# Sus scrofa XP_020957516.1 (protein transport protein Sec31A isoform X26)

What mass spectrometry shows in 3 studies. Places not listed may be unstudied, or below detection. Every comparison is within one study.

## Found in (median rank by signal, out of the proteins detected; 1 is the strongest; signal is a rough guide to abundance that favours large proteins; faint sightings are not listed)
- mandibular alveolar bone — #84 of 400 (1 study)
- maxillary alveolar bone — #100 of 430 (1 study)
- skeletal muscle — #740 of 2100 (1 study)
- skeletal muscle (thigh) — #930 of 1700 (1 study)
- skeletal muscle (upper arm) — #960 of 1600 (1 study)

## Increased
- DMD exon 52 deletion vs wild type, younger than 1 week — skeletal muscle of domestic pigs — 4.2x (n=4)